NDUFB9, Complex I-B22 in Gallus gallus

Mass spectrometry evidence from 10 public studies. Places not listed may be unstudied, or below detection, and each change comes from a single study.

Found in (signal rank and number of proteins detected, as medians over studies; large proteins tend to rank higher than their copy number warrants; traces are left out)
  liver	rank 480 of 3300 (2 studies, 430 to 540)
  chondrogenic micromass culture	rank 890 of 5900 (1 study)
  brain	rank 1100 of 6300 (1 study)
  midbrain	rank 1200 of 5800 (1 study)
  breast muscle	rank 580 of 1300 (1 study)
  skeletal muscle	rank 590 of 1000 (1 study)
  DT40 cells	rank 1900 of 5100 (2 studies, 1600 to 2100)

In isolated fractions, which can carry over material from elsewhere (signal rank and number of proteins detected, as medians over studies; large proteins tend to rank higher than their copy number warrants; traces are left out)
  pectoralis major muscle, sarcoplasmic reticulum	rank 320 of 1700 (1 study)

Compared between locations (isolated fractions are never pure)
  migrasomes (trypsin) vs cell body — Gallus gallus embryo cells — 2.8x higher (n=2)